PE 39:7

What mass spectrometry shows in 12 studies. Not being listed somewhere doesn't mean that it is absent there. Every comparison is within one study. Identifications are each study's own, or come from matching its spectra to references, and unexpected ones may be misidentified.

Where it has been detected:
liver (Mus musculus) — 4 studies
kidney (Mus musculus) — 3 studies
skeletal muscle (Mus musculus) — 3 studies
prostate (Homo sapiens) — 1 study
Hep3B cells (Homo sapiens) — 1 study
brown adipose tissue (Mus musculus) — 1 study
retina (Mus musculus) — 1 study
sciatic nerve (Mus musculus) — 1 study
blood plasma (Mus musculus) — 1 study
cerebral cortex (Mus musculus) — 1 study
mPDAC1 cells (Mus musculus) — 1 study
pancreatic cancer cells (Mus musculus) — 1 study

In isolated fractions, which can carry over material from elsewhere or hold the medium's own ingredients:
gastrocnemius muscle, mitochondria (Rattus norvegicus) — 1 study

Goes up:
arginine supplementation (1.149 mM) vs none, in TIFM with lipid-replete serum [KrasG12D; Trp53-null mouse pancreatic ductal adenocarcinoma cells (mPDAC1) cultured in TIFM supplemented with 1.149 mM arginine vs KrasG12D; Trp53-null mouse pancreatic ductal adenocarcinoma cells (mPDAC1) cultured in TIFM]: 2x (n=3)

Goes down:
oleic acid (24 h) vs basal medium, in PNPLA3(I148M) cells [human Hep3B cells expressing PNPLA3(I148M)]: 1.7x (n=12)
60 days after rotator cuff tear vs before tear [left supraspinatus muscle of rats]: 1.6x (n=5)